== Dyb (Dystrobrevin) in Drosophila melanogaster [A8DYB7] ==

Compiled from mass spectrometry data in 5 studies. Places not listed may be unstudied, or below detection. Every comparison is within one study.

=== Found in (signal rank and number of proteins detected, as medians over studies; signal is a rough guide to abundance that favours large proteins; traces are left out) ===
head; no. 2300 of 5800 (2 studies, 2000 to 2600)
prepupa; no. 3400 of 6900 (1 study)
larva; no. 3400 of 5000 (1 study)

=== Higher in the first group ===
indirect flight muscles of adult Drosophila melanogaster; salm knockdown vs wild type: 2.3-fold (n=2)

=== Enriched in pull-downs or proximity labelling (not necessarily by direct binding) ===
immunoprecipitates from synaptosome preparations of adult Drosophila melanogaster heads; anti-BRP immunoprecipitation vs IgG control: 16-fold (n=4)